== At3g28760 3-dehydroquinate synthase, Arabidopsis thaliana ==

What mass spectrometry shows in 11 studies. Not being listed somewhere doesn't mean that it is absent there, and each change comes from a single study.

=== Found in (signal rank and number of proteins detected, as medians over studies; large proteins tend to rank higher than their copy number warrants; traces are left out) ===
leaf; no. 1900 of 3000 (2 studies, 1600 to 2100)
seed; no. 3000 of 7800 (1 study)
seedling; no. 2600 of 4700 (5 studies, 2400 to 4500)
whole plant; no. 2800 of 4600 (3 studies, 2300 to 7000)

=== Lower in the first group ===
leaves of 28-day-old Arabidopsis thaliana plants | pNHP1 line vs wild type | 1.9x (n=3)